Title: Sus scrofa NLE1 Notchless protein homolog 1 [I3LTI2]

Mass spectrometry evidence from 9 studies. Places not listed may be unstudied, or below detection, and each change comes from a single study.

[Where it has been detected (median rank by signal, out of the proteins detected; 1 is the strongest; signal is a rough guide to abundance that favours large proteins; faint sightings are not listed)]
* pancreatic ductal organoids  rank 2500 of 8300 (1 study)
* peripheral blood mononuclear cells  rank 1500 of 2800 (1 study)
* pancreas  rank 2700 of 6500 (2 studies, 1900 to 3500)
* stomach pylorus  rank 2100 of 3000 (1 study)
* granulosa cells  rank 2700 of 4300 (1 study)
* liver  rank 3200 of 5600 (1 study)
* lung  rank 3100 of 4600 (1 study)

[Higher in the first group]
* longissimus dorsi muscle of small-body Lijiang pigs; 6 months vs 0 months old, small-body Lijiang pigs: 1.7x (n=3)